== Nca (Neurocalcin homolog) in Drosophila melanogaster ==

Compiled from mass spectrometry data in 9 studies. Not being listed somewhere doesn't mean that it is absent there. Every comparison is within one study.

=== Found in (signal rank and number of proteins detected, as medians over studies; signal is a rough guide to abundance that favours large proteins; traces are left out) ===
  head [no. 1200 of 4600 (4 studies, 450 to 1900)]
  prepupa [no. 1800 of 6900 (1 study)]
  testis [no. 2600 of 5700 (1 study)]
  larva [no. 2500 of 5100 (2 studies, 2300 to 2700)]
  whole body [no. 2800 of 4900 (2 studies, 2000 to 3600)]

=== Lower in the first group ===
  dissected guts of adult female Drosophila melanogaster | P. entomophila infection (16 h) vs uninfected | 3.3x (n=5)